Title: pfd-3 – Probable prefoldin subunit 3, Caenorhabditis elegans

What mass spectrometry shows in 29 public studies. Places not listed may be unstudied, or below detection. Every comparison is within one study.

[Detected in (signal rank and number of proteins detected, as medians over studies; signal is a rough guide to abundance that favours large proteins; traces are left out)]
whole organism [no. 740 of 4500 (5 studies, 490 to 1200)]
whole body [no. 800 of 5100 (9 studies, middle half 640 to 1100)]
embryo [no. 690 of 1900 (1 study)]
young adult [no. 1100 of 4900 (3 studies, 270 to 2500)]
L4 larva [no. 1100 of 3800 (2 studies)]
gonad [no. 910 of 2500 (1 study)]
whole animal [no. 1300 of 4700 (4 studies, 690 to 3200)]
larva [no. 1100 of 3300 (1 study)]
dauer larva [no. 1200 of 3100 (1 study)]
intestine [no. 1100 of 2100 (1 study)]

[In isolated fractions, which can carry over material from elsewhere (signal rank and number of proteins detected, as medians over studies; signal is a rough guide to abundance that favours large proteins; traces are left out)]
whole-animal lysate, soluble fraction [no. 730 of 4000 (1 study)]

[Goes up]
added Sip1 vs no added chaperone [insoluble fraction of lysate from non-synchronized hsp-17 deletion Caenorhabditis elegans heated at 37 °C]: 1.7-fold (n=4)

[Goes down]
day 6 vs day 0, wild type [insoluble protein aggregates from Caenorhabditis elegans]: 1.8-fold (n=3)

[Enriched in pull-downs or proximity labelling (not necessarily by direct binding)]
DAF-16::TurboID pull-down vs control line pull-down, wild-type background [streptavidin pull-downs of biotinylated proteins from whole Caenorhabditis elegans animals]: quantified only in DAF-16 wild type (n=3)
DAF-16::TurboID pull-down in daf-2(e1370) vs control line pull-down [streptavidin pull-downs of biotinylated proteins from whole Caenorhabditis elegans animals]: quantified only in DAF-16 daf-2 (n=3)
Sip1 pull-down vs pre-immune serum control, at 37 °C [antiserum co-immunoprecipitations from lysate of mixed-stage Caenorhabditis elegans worms]: 4.3-fold (n=3)
Hsp16.2 pull-down vs pre-immune serum control, at 37 °C [antiserum co-immunoprecipitations from lysate of mixed-stage Caenorhabditis elegans worms]: 4.2-fold (n=3)
TurboID::PRG-1 pull-down vs TurboID::PIE-1 3'UTR control [TurboID proximity-labelling pull-downs from adult Caenorhabditis elegans]: 2.8-fold (n=3)

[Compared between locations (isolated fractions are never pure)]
gonad vs intestine [Caenorhabditis elegans]: 3.7-fold higher (n=3)